== Q8SCU3 PHIKZ219, Pseudomonas phage phiKZ ==

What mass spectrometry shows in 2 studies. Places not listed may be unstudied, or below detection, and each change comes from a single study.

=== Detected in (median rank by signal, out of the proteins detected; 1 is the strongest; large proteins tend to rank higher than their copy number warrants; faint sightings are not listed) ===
- cultured cells (Pseudomonas aeruginosa with Pseudomonas phage phiKZ): #740 of 3000 (2 studies, 570 to 920)

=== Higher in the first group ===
- Pseudomonas aeruginosa cells grown in culture | phiKZ infection (5 min) vs uninfected, without Juk | 7.1x (n=3)

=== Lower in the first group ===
- Pseudomonas aeruginosa cells grown in culture | Juk-expressing vs Juk-lacking cells, both infected with phiKZ for 5 min | 4.6x (n=3)